== Small molecules identified in blood plasma of vehicle-injected male C57BL/6N mice ==

Blood plasma was collected at the end of a roughly three-month experiment from adult male C57BL/6N mice. These mice served as controls: they were injected under the skin with borate-buffered saline instead of a heat-killed preparation of the soil bacterium Mycobacterium vaccae, and they stayed in their home cages instead of facing a social defeat encounter. Metabolites were measured by reverse-phase liquid chromatography with tandem mass spectrometry in positive ion mode and named by matching fragment spectra to reference libraries.

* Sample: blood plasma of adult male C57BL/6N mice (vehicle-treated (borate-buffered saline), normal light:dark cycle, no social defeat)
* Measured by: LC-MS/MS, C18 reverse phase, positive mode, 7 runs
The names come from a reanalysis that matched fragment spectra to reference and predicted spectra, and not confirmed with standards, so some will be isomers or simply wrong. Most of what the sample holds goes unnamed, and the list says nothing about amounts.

* Arginine	identified in 7 of 7 runs
* Glycerophosphocholine	identified in 7 of 7 runs
* Pantothenic acid	identified in 7 of 7 runs
* Methionine	identified in 6 of 7 runs
* Indolelactic acid	identified in 5 of 7 runs
* CAR 2:0	identified in 2 of 7 runs
* Histidine	identified in 2 of 7 runs
* Trp-Phe	identified in 2 of 7 runs

Most named compounds are ordinary circulating metabolites: the amino acids arginine, methionine and histidine, the choline-containing lipid breakdown product glycerophosphocholine, pantothenic acid (vitamin B5) and acetylcarnitine (CAR 2:0). Indolelactic acid comes from tryptophan and is made in large part by gut bacteria. Library matching finds only a small fraction of plasma metabolites, so anything not detected here may still be present.